# ZEAMMB73_Zm00001d046449 (Elongation factor 1-alpha9) in Zea mays [A0A1D6P2R9]

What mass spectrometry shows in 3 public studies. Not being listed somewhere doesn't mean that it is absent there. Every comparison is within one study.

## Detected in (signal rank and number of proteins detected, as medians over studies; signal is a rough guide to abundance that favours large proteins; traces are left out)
* root (Zea mays with Herbaspirillum seropedicae) | #24 of 1000 (1 study)
* embryo | #50 of 1700 (1 study)
* callus | #83 of 1400 (1 study)
* leaf | #180 of 1700 (1 study)

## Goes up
* callus induced from mature embryo (one month) vs mature embryo, in callus induced in culture from mature zygotic embryos of maize Tuxpeño VS-535 vs mature zygotic embryos of maize Tuxpeño VS-535: 1.5x (n=3)